## Proteins in styrene-maleic acid-resistant membrane fragments from human K562 erythroleukaemia cells [1-355 of 710]

When membranes are disintegrated with styrene-maleic acid (SMA) copolymer, most proteins end up in small nanodiscs, while raft-like domains survive as large fragments rich in cholesterol. These SMA-resistant fragments were pelleted from K562 cells, a human chronic myeloid leukaemia line with erythroid features, and their protein content measured by label-free mass spectrometry.

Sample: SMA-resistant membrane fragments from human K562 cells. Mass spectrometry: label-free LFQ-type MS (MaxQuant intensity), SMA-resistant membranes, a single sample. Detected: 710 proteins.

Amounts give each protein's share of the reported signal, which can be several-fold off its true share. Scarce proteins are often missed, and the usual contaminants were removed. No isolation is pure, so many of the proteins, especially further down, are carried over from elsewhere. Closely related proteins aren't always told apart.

STOML2: 57000 ppm, known location: cell membrane and mitochondrion; SLC25A6: 45000 ppm, known location: mitochondrion and membrane; VDAC2: 37000 ppm, known location: mitochondrion and membrane; CD59: 36000 ppm, known location: cell membrane and secreted; VDAC1: 34000 ppm, known location: mitochondrion and cell membrane; PHB1: 27000 ppm, known location: mitochondrion and nucleus; NNT: 27000 ppm, known location: mitochondrion; PHB2: 25000 ppm, known location: mitochondrion and cytoplasm; COX4I1: 23000 ppm, known location: mitochondrion; HSP90AB1: 21000 ppm, known location: cytoplasm and melanosome.
CD55: 21000 ppm, known location: cell membrane and secreted; SLC25A5: 18000 ppm, known location: mitochondrion and membrane; H2AC14/H2AC12/H2AC7/…: 14000 ppm, known location: nucleus and chromosome; MT-CO2: 12000 ppm, known location: mitochondrion; NPM1: 12000 ppm, known location: nucleus and nucleolus; ACTG1: 12000 ppm, known location: cytoplasm and cytoskeleton; EEF1A1/EEF1A1P5: 12000 ppm, known location: cytoplasm and nucleus; H4C1: 12000 ppm, known location: nucleus and chromosome; COX6C: 12000 ppm, known location: mitochondrion; COX5B: 12000 ppm, known location: mitochondrion.
RAP2B: 11000 ppm, known location: recycling endosome membrane; H2BC15/H2BC9/H2BC14/…: 11000 ppm, known location: nucleus and chromosome; COX5A: 9000 ppm, known location: mitochondrion; GNAI2: 8900 ppm, known location: cytoplasm and cytoskeleton; MTCH2: 8400 ppm, known location: mitochondrion; S100A9: 7400 ppm, known location: secreted and cytoplasm; BST1: 7100 ppm, known location: cell membrane; SLC25A1: 7000 ppm, known location: mitochondrion; LAMTOR1: 6700 ppm, known location: lysosome and late endosome membrane; TFPI: 6500 ppm, known location: secreted and microsome membrane.
VDAC3: 6000 ppm, known location: mitochondrion and membrane; TUBA1B: 5600 ppm, known location: cytoplasm and cytoskeleton; IFITM1: 5500 ppm, known location: cell membrane and lysosome; NCL: 5500 ppm, known location: nucleus and nucleolus; HSPA8: 5400 ppm, known location: cytoplasm and melanosome; PRDX1: 5100 ppm, known location: cytoplasm and melanosome; GAPDH: 5000 ppm, known location: cytoplasm and cytosol; FLOT2: 5000 ppm, known location: cell membrane and membrane; FLOT1: 5000 ppm, known location: cell membrane and endosome; ALDOA: 4700 ppm, known location: cytoplasm and myofibril.
ERLIN2: 4600 ppm, known location: endoplasmic reticulum; HNRNPA2B1: 4300 ppm, known location: nucleus and nucleoplasm; RPS27A: 4200 ppm, known location: cytoplasm and nucleus; SLC25A21: 4000 ppm, known location: mitochondrion; COX7A2: 3900 ppm, known location: mitochondrion; BST2: 3900 ppm, known location: Golgi and cell membrane; ANXA2/ANXA2P2: 3900 ppm, known location: secreted and extracellular space; SEMG1: 3400 ppm, known location: secreted; NDUFA13: 3300 ppm, known location: mitochondrion and nucleus; PLAUR: 3300 ppm, known location: cell membrane and cell projection.
S100A8: 3300 ppm, known location: secreted and cytoplasm; SLC25A24: 3200 ppm, known location: mitochondrion; ATAD3A: 3200 ppm, known location: mitochondrion; PRSS8: 3200 ppm, known location: cell membrane and secreted; H3C1: 3100 ppm, known location: nucleus and chromosome; SMPDL3B: 3100 ppm, known location: secreted and cell membrane; H1-4: 2900 ppm, known location: nucleus and chromosome; PDIA3: 2900 ppm, known location: endoplasmic reticulum and melanosome; CAT: 2900 ppm, known location: peroxisome; PKM: 2900 ppm, known location: cytoplasm and nucleus.
HM13: 2800 ppm, known location: endoplasmic reticulum and membrane; BLMH: 2800 ppm, known location: cytoplasm and cytoplasmic granule; SLC25A4: 2700 ppm, known location: mitochondrion and membrane; PPIA: 2700 ppm, known location: cytoplasm and secreted; MTFP1: 2700 ppm, known location: mitochondrion; MSN: 2600 ppm, known location: cell membrane and cytoplasm; ACTN4: 2600 ppm, known location: nucleus and cytoplasm; JAKMIP2: 2600 ppm, known location: Golgi; AFG3L2: 2600 ppm, known location: mitochondrion; TUBB4B: 2600 ppm, known location: cytoplasm and cytoskeleton.
COX7C: 2500 ppm, known location: mitochondrion; FABP5: 2400 ppm, known location: cytoplasm and nucleus; GNAI3: 2400 ppm, known location: cytoplasm and cell membrane; HSP90AA1: 2400 ppm, known location: nucleus and cytoplasm; HNRNPA1: 2300 ppm, known location: nucleus and cytoplasm; VIM: 2300 ppm, known location: cytoplasm and cytoskeleton; MYO3A: 2300 ppm, known location: cytoplasm and cytoskeleton; PFN1: 2200 ppm, known location: cytoplasm and cytoskeleton; HNRNPC: 2200 ppm; YME1L1: 2100 ppm, known location: mitochondrion.
TMEM256: 2100 ppm, known location: membrane; HSPB1: 2100 ppm, known location: cytoplasm and nucleus; CLTC: 2100 ppm, known location: cytoplasmic vesicle membrane and membrane; NDUFA9: 2000 ppm, known location: mitochondrion; ULBP2/RAET1G/RAET1L: 2000 ppm, known location: cell membrane and endoplasmic reticulum; PGK1: 1900 ppm, known location: cytoplasm and cytosol; LYN: 1900 ppm, known location: cell membrane and nucleus; HSPD1: 1900 ppm, known location: mitochondrion; ENO1: 1900 ppm, known location: cytoplasm and cell membrane; HSPA5: 1900 ppm, known location: endoplasmic reticulum and melanosome.
TUBB: 1800 ppm, known location: cytoplasm and cytoskeleton; SEMA7A: 1800 ppm, known location: cell membrane; ARG1: 1800 ppm, known location: cytoplasm and cytoplasmic granule; TFRC: 1800 ppm, known location: cell membrane and melanosome; CTSD: 1800 ppm, known location: lysosome and melanosome; PKP1: 1700 ppm, known location: cell junction and desmosome; HNRNPU: 1700 ppm, known location: nucleus and chromosome; H1-2: 1700 ppm, known location: nucleus and chromosome; ATP5F1A: 1700 ppm, known location: mitochondrion and cell membrane; B2R853 (cDNA, FLJ93744, highly similar to Homo sapiens keratin 6E (KRT6E), mRNA): 1600 ppm.
NDUFB10: 1600 ppm, known location: mitochondrion; HSPA9: 1500 ppm, known location: mitochondrion and nucleus; HSPE1: 1500 ppm, known location: mitochondrion; NDUFB4: 1500 ppm, known location: mitochondrion; SAMM50: 1400 ppm, known location: mitochondrion and cytoplasm; EEF2: 1400 ppm, known location: cytoplasm and nucleus; SLC25A20: 1400 ppm, known location: mitochondrion; MYH9: 1400 ppm, known location: cytoplasm and cytoskeleton; AZGP1: 1400 ppm, known location: secreted; LDHA: 1400 ppm, known location: cytoplasm.
COL6A1: 1300 ppm, known location: secreted and extracellular space; PRDX2: 1300 ppm, known location: cytoplasm; MBOAT7: 1300 ppm, known location: endoplasmic reticulum; IMMT: 1300 ppm, known location: mitochondrion; IGK@: 1300 ppm; HNRNPK: 1300 ppm; CANX: 1300 ppm, known location: endoplasmic reticulum and mitochondrion; B4DLN1 (Mitochondrial dicarboxylate carrier): 1300 ppm; RPS3A: 1300 ppm, known location: cytoplasm and nucleus; CD58: 1200 ppm, known location: cell membrane.
LGALS1: 1200 ppm, known location: secreted and extracellular space; GHITM: 1200 ppm, known location: mitochondrion; HNRNPA3: 1200 ppm, known location: nucleus; DKFZp686C11235: 1200 ppm; CTSG: 1100 ppm, known location: cell membrane and cytoplasmic granule; SRSF1: 1100 ppm, known location: cytoplasm and nucleus; YWHAZ: 1100 ppm, known location: cytoplasm and melanosome; RPS3: 1100 ppm, known location: cytoplasm and nucleus; NME2: 1100 ppm, known location: cytoplasm and cell projection; NDUFB3: 1100 ppm, known location: mitochondrion.
SFPQ: 1100 ppm, known location: nucleus and cytoplasm; HSPA6: 1100 ppm; CCT3: 1000 ppm, known location: cytoplasm; I1SRC5 (UBE2L3/KRAS fusion protein): 1000 ppm; ATP1A1: 980 ppm, known location: cell membrane and basolateral cell membrane; CAP1: 980 ppm, known location: cell membrane; MYADM: 980 ppm, known location: membrane; LMNA: 900 ppm, known location: nucleus and nucleoplasm; SRSF2: 900 ppm, known location: nucleus and nucleoplasm; CYB5B: 900 ppm, known location: mitochondrion.
DHCR7: 900 ppm, known location: endoplasmic reticulum; AGK: 880 ppm, known location: mitochondrion; NDUFV1: 880 ppm, known location: mitochondrion; LGALS7: 880 ppm, known location: cytoplasm and nucleus; DNAJC11: 860 ppm, known location: mitochondrion; COL1A1: 840 ppm; ZZEF1: 840 ppm; AGPAT5: 830 ppm, known location: endoplasmic reticulum and nucleus; RPN1: 820 ppm, known location: endoplasmic reticulum and melanosome; HSP90B1: 810 ppm, known location: endoplasmic reticulum and sarcoplasmic reticulum lumen.
LAMP1: 810 ppm, known location: lysosome and endosome membrane; NDUFS1: 810 ppm, known location: mitochondrion; RPS4X: 800 ppm, known location: cytoplasm and nucleus; RPL6: 800 ppm, known location: cytoplasm and cytosol; SVIP: 780 ppm, known location: membrane and smooth endoplasmic reticulum membrane; RAN: 780 ppm, known location: nucleus and cytoplasm; POF1B: 770 ppm, known location: cell junction and tight junction; VCP: 760 ppm, known location: cytoplasm and cytosol; CD47: 750 ppm, known location: cell membrane; COL6A3: 740 ppm, known location: secreted and extracellular space.
TOMM40: 740 ppm, known location: mitochondrion; LMTK2: 720 ppm, known location: membrane; GSDMA: 720 ppm, known location: cytoplasm and perinuclear region; NDUFS3: 720 ppm, known location: mitochondrion; SEMG2: 710 ppm, known location: secreted; UQCRC1: 710 ppm, known location: mitochondrion; NCCRP1: 710 ppm, known location: cytoplasm; B4DQ50 (protein-glutamine gamma-glutamyltransferase): 710 ppm; RAP2C: 700 ppm, known location: cytoplasm and recycling endosome membrane; H2AZ2/H2AZ1: 670 ppm, known location: nucleus and chromosome.
SUB1: 670 ppm, known location: nucleus; SLC25A3: 660 ppm, known location: mitochondrion; ERLIN1: 640 ppm, known location: endoplasmic reticulum; LMNB1: 630 ppm, known location: nucleus; NDUFA8: 630 ppm, known location: mitochondrion; NDUFB1: 620 ppm, known location: mitochondrion; TXN: 620 ppm, known location: nucleus and cytoplasm; SRSF5: 600 ppm, known location: nucleus; NDUFB5: 590 ppm, known location: mitochondrion; MDH2: 580 ppm, known location: mitochondrion.
PLSCR1: 570 ppm, known location: cell membrane and nucleus; CCDC88C: 570 ppm, known location: cytoplasm and cell junction; EBP: 570 ppm, known location: endoplasmic reticulum and nucleus; NDUFC2/NDUFC2-KCTD14: 560 ppm, known location: mitochondrion; EPB41L2: 560 ppm, known location: cytoplasm and cytoskeleton; EEF1G: 560 ppm; MT-CO1: 550 ppm, known location: mitochondrion; ATP5F1B: 540 ppm, known location: mitochondrion; HIGD2A: 540 ppm, known location: mitochondrion; DNAJC19: 540 ppm, known location: mitochondrion.
UQCRC2: 530 ppm, known location: mitochondrion; SRSF7: 530 ppm, known location: nucleus and cytoplasm; SNAP23: 520 ppm, known location: cell membrane and synapse; HSP90AB2P: 510 ppm, known location: cytoplasm; PRDX6: 510 ppm, known location: cytoplasm and lysosome; MT-CO3: 510 ppm, known location: mitochondrion; CPM: 510 ppm, known location: cell membrane; EIF5A/EIF5AL1: 510 ppm, known location: cytoplasm and nucleus; XRCC6: 500 ppm, known location: nucleus and chromosome; CD81: 500 ppm, known location: cell membrane and basolateral cell membrane.
PSMA7: 500 ppm, known location: cytoplasm and nucleus; FLNA: 500 ppm, known location: cytoplasm and cell cortex; RPS10: 500 ppm, known location: cytoplasm and nucleus; ANXA1: 490 ppm, known location: nucleus and cytoplasm; LSR: 490 ppm, known location: cell membrane and cell junction; NDUFS5: 480 ppm, known location: mitochondrion; CCT8: 480 ppm, known location: cytoplasm and cytoskeleton; TMEM14C: 480 ppm, known location: mitochondrion; RPL18: 470 ppm, known location: cytoplasm and cytosol; RPL7A: 460 ppm, known location: cytoplasm.
CBX3: 460 ppm, known location: nucleus; S100A16: 460 ppm, known location: nucleus and nucleolus; HAL: 460 ppm; PA2G4: 460 ppm, known location: cytoplasm and nucleus; SRSF3: 460 ppm, known location: nucleus and cytoplasm; GGCT: 460 ppm; HSPA2: 460 ppm, known location: cytoplasm and cytoskeleton; NDUFS4: 460 ppm, known location: mitochondrion; PAICS: 450 ppm; RPLP0: 450 ppm, known location: nucleus and cytoplasm.
TPI1: 450 ppm, known location: cytoplasm; MACROH2A1: 440 ppm, known location: nucleus and chromosome; RPL29: 440 ppm, known location: cytoplasm; EPRS1: 440 ppm, known location: cytoplasm and cytosol; NDUFB9: 430 ppm, known location: mitochondrion; DDX39B: 420 ppm, known location: nucleus and cytoplasm; NDUFA3: 410 ppm, known location: mitochondrion; BCAP31: 410 ppm, known location: endoplasmic reticulum; CHCHD3: 410 ppm, known location: mitochondrion and cytoplasm; TUFM: 400 ppm, known location: mitochondrion.
PSMB1: 400 ppm, known location: cytoplasm and nucleus; HNRNPD: 400 ppm, known location: nucleus and cytoplasm; RPS2: 390 ppm, known location: cytoplasm and nucleus; PGD: 390 ppm, known location: cytoplasm; FOLR1: 390 ppm, known location: cell membrane and apical cell membrane; PDIA4: 380 ppm, known location: endoplasmic reticulum and melanosome; DDX5: 380 ppm, known location: nucleus and nucleolus; PSMA6: 380 ppm, known location: cytoplasm and nucleus; RPS28: 370 ppm, known location: cytoplasm and cytosol; PSMB3: 370 ppm, known location: cytoplasm and nucleus.
PTBP1: 370 ppm, known location: nucleus; CDK12: 370 ppm, known location: nucleus; TAGLN2: 370 ppm; OGN: 370 ppm, known location: secreted and extracellular space; RPN2: 360 ppm, known location: endoplasmic reticulum; RPS11: 360 ppm, known location: cytoplasm and nucleus; FUS: 360 ppm, known location: nucleus; FMOD: 360 ppm, known location: secreted and extracellular space; RPSA: 360 ppm, known location: cell membrane and cytoplasm; CPA4: 360 ppm, known location: secreted.
RPL7: 350 ppm, known location: cytoplasm; NDUFA5: 350 ppm, known location: mitochondrion; ATAD3B: 350 ppm, known location: mitochondrion; RPL5: 350 ppm, known location: cytoplasm and nucleus; EIF3C/EIF3CL: 350 ppm, known location: cytoplasm; ULBP1: 340 ppm, known location: cell membrane and endoplasmic reticulum; RPL12: 340 ppm, known location: cytoplasm; PCBP1: 340 ppm, known location: nucleus and cytoplasm; HNRNPH1: 340 ppm, known location: nucleus and nucleoplasm; RAB7A: 340 ppm, known location: cytoplasmic vesicle and phagosome membrane.
RPL4: 330 ppm, known location: cytoplasm; IMPDH2: 330 ppm, known location: cytoplasm and nucleus; ILF2: 330 ppm, known location: nucleus and nucleolus; SERPINA12: 330 ppm, known location: secreted; PLP2: 330 ppm, known location: membrane; HNRNPR: 330 ppm, known location: nucleus and microsome; HYOU1: 330 ppm, known location: endoplasmic reticulum; LBR: 330 ppm; STING1: 320 ppm, known location: endoplasmic reticulum and cytoplasm; UBE2L3: 320 ppm, known location: nucleus and cytoplasm.
NDUFS7: 320 ppm, known location: mitochondrion; LETM1: 320 ppm, known location: mitochondrion; RPS14: 320 ppm, known location: cytoplasm and nucleus; DNAJC5: 310 ppm, known location: cytoplasm and cytosol; DERL1: 310 ppm, known location: endoplasmic reticulum; STMN1: 310 ppm, known location: cytoplasm and cytoskeleton; PPIB: 310 ppm, known location: virion and endoplasmic reticulum; FASN: 310 ppm, known location: cytoplasm and melanosome; RPLP2: 310 ppm; ATP6V0A1: 310 ppm, known location: cytoplasmic vesicle and clathrin-coated vesicle membrane.
FBN1: 310 ppm, known location: secreted and extracellular space; CLIC1: 310 ppm, known location: nucleus and cytoplasm; RPS13: 310 ppm, known location: cytoplasm and nucleus; PRTN3: 300 ppm, known location: cytoplasmic granule and secreted; PARK7: 300 ppm, known location: cell membrane and cytoplasm; YBX1: 300 ppm, known location: cytoplasm and nucleus; NDUFB11: 300 ppm, known location: mitochondrion; RPS25: 300 ppm, known location: cytoplasm; HNRNPM: 290 ppm, known location: nucleus and nucleolus; HMGB1/HMGB1P1: 290 ppm, known location: nucleus and chromosome.
NDUFS2: 290 ppm, known location: mitochondrion; NDUFS8: 290 ppm, known location: mitochondrion; HNRNPAB: 290 ppm, known location: nucleus and cytoplasm; DHX9: 290 ppm, known location: nucleus and nucleoplasm; SYNCRIP: 290 ppm, known location: cytoplasm and microsome; GDI2: 280 ppm, known location: cytoplasm and membrane; GSTP1: 280 ppm, known location: cytoplasm and mitochondrion; TPP1: 280 ppm, known location: lysosome and melanosome; VARS1: 280 ppm; RPS27: 280 ppm, known location: cytoplasm and nucleus.
PRSS21: 280 ppm, known location: cell membrane; LAMP2: 280 ppm, known location: lysosome and endosome membrane; ATP1B3: 280 ppm, known location: apical cell membrane and basolateral cell membrane; MFGE8: 270 ppm, known location: membrane and secreted; PRNP: 270 ppm, known location: cell membrane and Golgi; LYZ: 270 ppm, known location: secreted; CILP: 260 ppm, known location: secreted and extracellular space; PSMA4: 260 ppm, known location: cytoplasm and nucleus; RPL11: 260 ppm, known location: nucleus and nucleolus; RPS8: 260 ppm, known location: cytoplasm and membrane.
HADHB: 260 ppm, known location: mitochondrion and endoplasmic reticulum; LMAN1: 260 ppm, known location: endoplasmic reticulum and Golgi; LDHB: 260 ppm, known location: cytoplasm and mitochondrion; RHAG: 260 ppm, known location: membrane; NPC1: 250 ppm, known location: late endosome membrane and lysosome; ILF3: 250 ppm, known location: nucleus and nucleolus; NME1: 250 ppm, known location: cytoplasm and nucleus; EEF1D: 250 ppm, known location: nucleus; HDGF: 250 ppm, known location: nucleus and cytoplasm; ACTR3: 240 ppm, known location: cytoplasm and cytoskeleton.
SEPTIN9: 240 ppm, known location: cytoplasm and cytoskeleton; RPL27A: 240 ppm, known location: cytoplasm; SET: 240 ppm, known location: cytoplasm and cytosol; ELOVL5: 240 ppm, known location: endoplasmic reticulum and cell projection; PSMB5: 240 ppm, known location: cytoplasm and nucleus; NOA1: 240 ppm, known location: mitochondrion; RPL3: 240 ppm, known location: nucleus and nucleolus; U2AF2: 240 ppm, known location: nucleus; DNASE1L1: 230 ppm, known location: endoplasmic reticulum; CHD3: 230 ppm, known location: nucleus and pml body.
NEB: 230 ppm, known location: cytoplasm and myofibril; PARP1: 230 ppm, known location: chromosome and nucleus; DKFZp686J1372: 230 ppm; TGFBI: 230 ppm, known location: secreted and extracellular space; RPL31: 230 ppm, known location: cytoplasm; DCN: 220 ppm, known location: secreted and extracellular space; RPL10: 220 ppm, known location: cytoplasm; SNX1: 220 ppm, known location: endosome membrane and Golgi; PSMB6: 220 ppm, known location: cytoplasm and nucleus; PRELP: 220 ppm, known location: secreted and extracellular space.
SYPL1: 220 ppm, known location: cytoplasmic vesicle membrane and melanosome; PLEC: 210 ppm, known location: cytoplasm and cytoskeleton; THRAP3: 210 ppm, known location: nucleus and nucleoplasm; ALDOC: 210 ppm; RPL13: 210 ppm, known location: cytoplasm; HNRNPL: 210 ppm, known location: nucleus and nucleoplasm; TRIM28: 210 ppm, known location: nucleus; PRKAR1A: 210 ppm, known location: cell membrane; P4HB: 200 ppm, known location: endoplasmic reticulum and melanosome; RPS9: 200 ppm, known location: cytoplasm and nucleus.
Q96DP0 (cDNA FLJ31479 fis, clone NT2NE2001634, moderately similar to NADH-UBIQUINONE OXIDOREDUCTASE 9 KD SUBUNIT): 200 ppm; RAB6A: 200 ppm, known location: Golgi and cytoplasmic vesicle; CHCHD2/CHCHD2P9: 200 ppm, known location: nucleus and mitochondrion; MT-ND1: 200 ppm, known location: mitochondrion; TALDO1: 200 ppm, known location: nucleus and cytoplasm.

GPI-anchored proteins CD59, CD55, BST1 and TFPI rank near the top together with the raft scaffolds flotillin-1 and flotillin-2. Mitochondrial membrane proteins, including stomatin-like protein 2, VDACs, prohibitins and several carriers, are especially prominent, so the fraction mixes plasma-membrane rafts with mitochondrial membranes.